Gossypium hirsutum LOC107927783 (18.1 kDa class I heat shock protein)

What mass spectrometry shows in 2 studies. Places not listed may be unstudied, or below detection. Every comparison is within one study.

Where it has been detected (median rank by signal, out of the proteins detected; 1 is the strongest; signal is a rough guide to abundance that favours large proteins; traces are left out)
- mature pollen  rank 4 of 4400 (1 study)
- pollen, binucleate microspore stage  rank 9 of 4500 (1 study)
- pollen  rank 42 of 810 (1 study)
- anther  rank 580 of 3100 (1 study)